**Zfp280c, Zinc finger protein 280C in Rattus norvegicus [A0ABK0M1E7]**

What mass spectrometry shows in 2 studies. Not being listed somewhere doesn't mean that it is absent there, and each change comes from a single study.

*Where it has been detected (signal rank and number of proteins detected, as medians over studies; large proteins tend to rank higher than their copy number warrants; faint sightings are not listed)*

heart primordium; rank 3500 of 7200 (1 study)
INS-1E cells; rank 6000 of 10000 (1 study)

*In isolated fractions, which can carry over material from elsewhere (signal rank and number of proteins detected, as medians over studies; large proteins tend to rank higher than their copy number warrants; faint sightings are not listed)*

INS-1E cells, nucleus; rank 1800 of 9300 (1 study)

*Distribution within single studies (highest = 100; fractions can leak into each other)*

fractions of INS-1E cells: nucleus 100, membranes 26, whole 11

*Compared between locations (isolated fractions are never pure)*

Rattus norvegicus INS-1E cells; membrane fraction vs total lysate: 2-fold higher (n=3)
Rattus norvegicus INS-1E cells; nucleus vs total lysate: 9.1-fold higher (n=3)